## Cricetulus griseus Citrate transport protein (I79_009055)

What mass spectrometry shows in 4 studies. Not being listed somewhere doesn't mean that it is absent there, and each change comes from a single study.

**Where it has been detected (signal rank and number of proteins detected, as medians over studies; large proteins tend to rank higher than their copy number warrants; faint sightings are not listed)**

CHO-K1 cells  rank 2400 of 4400 (3 studies, 1000 to 2600)
CHO-K1GS cells  rank 3000 of 4700 (1 study)

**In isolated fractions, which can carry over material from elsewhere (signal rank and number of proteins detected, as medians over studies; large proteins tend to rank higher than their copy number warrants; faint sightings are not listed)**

CHO cells, subcellular fractions pooled  rank 1300 of 4600 (1 study)